## Mortality factor 4-like protein 2 (MORF4L2) in Sus scrofa [A0A8D1JPI9]

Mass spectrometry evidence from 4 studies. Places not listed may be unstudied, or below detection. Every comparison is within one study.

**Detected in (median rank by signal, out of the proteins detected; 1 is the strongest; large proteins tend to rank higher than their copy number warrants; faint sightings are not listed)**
* pancreas | no. 3100 of 6500 (2 studies, 2300 to 4000)
* granulosa cells | no. 2600 of 4300 (1 study)
* pancreatic ductal organoids | no. 4500 of 8300 (1 study)